**Negative-mode serum lipid differences between older diabetic and non-diabetic men**

Frozen serum from older men with diabetes, selected also for high body mass index, triglycerides and glucose and low HDL, was compared with serum from men with normal metabolic profiles. Lipids were measured by reversed-phase LC-MS in negative ion mode, covering phosphatidylethanolamines, phosphatidylinositols and sphingolipids.

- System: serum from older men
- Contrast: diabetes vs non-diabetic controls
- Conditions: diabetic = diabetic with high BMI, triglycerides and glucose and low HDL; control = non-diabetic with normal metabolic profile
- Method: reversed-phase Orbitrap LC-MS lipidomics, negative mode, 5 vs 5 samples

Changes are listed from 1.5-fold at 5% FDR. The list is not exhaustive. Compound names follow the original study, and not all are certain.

Of 69 compounds tested, 6 were higher and 4 lower in “diabetic” than in “control”.

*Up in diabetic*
- PE 16:0/18:1; 2.6-fold, 5/5 agree
- PE 16:0/16:1; 2.5-fold, 5/5 agree
- PI 16:0_16:1; 2.5-fold, 4/5 agree
- PE 18:0/18:1; 2.2-fold, 5/5 agree
- PE 18:0/20:3; 2.1-fold, 5/5 agree
- PE 16:0/22:4; 2.1-fold, 5/5 agree

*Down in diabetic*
- GalCer 18:1;O2/24:1; 2.3-fold, 5/5 agree
- GalCer 18:1;O2/22:0; 2.2-fold, 5/5 agree
- GalCer 18:1;O2/24:0; 2.1-fold, 5/5 agree
- PI 18:1_18:2; 2-fold, 5/5 agree

Phosphatidylethanolamines such as PE 16:0/18:1, PE 16:0/16:1 and PE 18:0/18:1, along with some polyunsaturated species, are higher in the diabetic men, while several very-long-chain galactosylceramides are lower.